TG 17:1_36:4

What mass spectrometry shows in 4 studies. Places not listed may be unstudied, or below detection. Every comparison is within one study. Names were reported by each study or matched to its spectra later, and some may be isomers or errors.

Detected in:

  blood plasma (Homo sapiens): 1 study
  feces (Homo sapiens): 1 study
  blood plasma (Mus musculus): 1 study
  liver (Rattus norvegicus): 1 study

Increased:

  long-chain triglyceride ketogenic diet vs control diet [plasma of mice bearing A375 human melanoma xenografts]: 4.5x (n=11)
  LCT-MCT ketogenic diet vs control diet [plasma of mice bearing A375 human melanoma xenografts]: 3.9x (n=10)
  long-chain triglyceride ketogenic diet vs control diet [plasma of mice bearing WM3000 human melanoma xenografts]: 8.3x (n=12)
  LCT-MCT ketogenic diet vs control diet [plasma of mice bearing WM3000 human melanoma xenografts]: 6.4x (n=12); this study has 3 more such comparisons